## Glycosyl transferase, group 1 family protein (PP_1370) in Pseudomonas putida

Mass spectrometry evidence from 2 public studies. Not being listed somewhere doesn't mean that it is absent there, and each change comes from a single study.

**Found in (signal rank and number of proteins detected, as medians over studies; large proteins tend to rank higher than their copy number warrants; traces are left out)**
* cultured cells; rank 2000 of 3700 (1 study)

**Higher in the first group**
* 0.5 uM PQQ vs DMSO, start-phase culture — Pseudomonas putida KT2440 cells — 1.6-fold (n=4)

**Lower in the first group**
* 48 h vs 8 h in deepwell plates — Pseudomonas putida KT2440 engineered strain 2595 — quantified only in deepwell 8 h (n=3)
* 48 h vs 8 h in tubes — Pseudomonas putida KT2440 engineered strain 2595 — 3.9-fold (n=3)